## Mcf2 – Mcf.2-transforming sequence in Mus musculus

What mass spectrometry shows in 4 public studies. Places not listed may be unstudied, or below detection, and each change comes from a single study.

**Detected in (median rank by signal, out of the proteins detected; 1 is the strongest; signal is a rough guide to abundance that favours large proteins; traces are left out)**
  embryonic stem cells [#4400 of 7000 (2 studies, 4100 to 4600)]

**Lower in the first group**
  24 h of epiblast-like cell induction vs untreated, in mouse embryonic stem cells (E14TG2a) differentiated towards epiblast-like cells: 2.2x (n=4)
  72 h of epiblast-like cell induction vs untreated, in mouse embryonic stem cells (E14TG2a) differentiated towards epiblast-like cells: quantified only in 0 min (n=4)
  postnatal day 15 vs day 10, in oocytes isolated from mouse ovaries: 2.5x (n=6)

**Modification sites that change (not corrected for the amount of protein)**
  S667 phosphorylation (A2AEU1): 4OHT induction of cRAF-ErT2 (2 h) vs non-induced, both with DMSO, in Erk1-knockout, Erk2-null mouse embryonic stem cells expressing analogue-sensitive Erk2 Q103A and inducible cRAF-ErT2: 3.2x higher (n=3)
  S667 phosphorylation (A2AEU1): 1-NM-PP1 vs DMSO pretreatment, both with 4OHT induction, in Erk1-knockout, Erk2-null mouse embryonic stem cells expressing analogue-sensitive Erk2 Q103A and inducible cRAF-ErT2: 2x lower (n=3)